## LOC699053 – Ferritin in Macaca mulatta [F7F2L7]

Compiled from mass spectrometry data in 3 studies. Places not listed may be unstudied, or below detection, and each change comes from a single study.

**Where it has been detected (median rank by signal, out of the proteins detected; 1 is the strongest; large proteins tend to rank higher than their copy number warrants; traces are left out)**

primary visual cortex; rank 150 of 1200 (1 study)
dorsolateral prefrontal cortex; rank 240 of 1100 (1 study)
entorhinal cortex; rank 270 of 1300 (1 study)
seminal plasma; rank 900 of 1600 (1 study)

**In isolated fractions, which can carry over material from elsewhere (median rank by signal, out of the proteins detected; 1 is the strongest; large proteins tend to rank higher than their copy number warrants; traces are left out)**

prefrontal cortex, heat-stable fraction; rank 200 of 1200 (1 study)